Title: Glutathione S-transferase DHAR2 (LOC107930662), Gossypium hirsutum [A0A1U8LX77]

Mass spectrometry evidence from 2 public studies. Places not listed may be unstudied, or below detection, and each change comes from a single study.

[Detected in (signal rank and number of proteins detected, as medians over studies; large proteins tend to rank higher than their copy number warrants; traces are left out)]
anther — rank 300 of 3100 (1 study)
mature pollen — rank 440 of 4400 (1 study)
pollen, binucleate microspore stage — rank 520 of 4500 (1 study)
pollen, tetrad stage — rank 560 of 4400 (1 study)
pollen, uninucleate microspore stage — rank 580 of 4400 (1 study)
pollen — rank 360 of 810 (1 study)
leaf — rank 1200 of 3000 (1 study)